## Pseudomonas aeruginosa PA0116 (HTH hxlR-type domain-containing protein)

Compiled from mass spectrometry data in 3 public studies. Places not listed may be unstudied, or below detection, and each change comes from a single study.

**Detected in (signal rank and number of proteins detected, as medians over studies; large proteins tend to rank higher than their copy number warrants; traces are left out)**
• cultured cells; #2600 of 4100 (1 study)

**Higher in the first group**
• oxaborole-resistant mutant 10 vs wild type [Pseudomonas aeruginosa cultured in LB medium to early stationary phase]: 1.8x (n=4)
• oxaborole-resistant mutant 11 vs wild type [Pseudomonas aeruginosa cultured in LB medium to early stationary phase]: 2.2x (n=4)
• 10 µM D3 vs DMSO [Pseudomonas aeruginosa PAO1 cells]: 1.8x (n=4)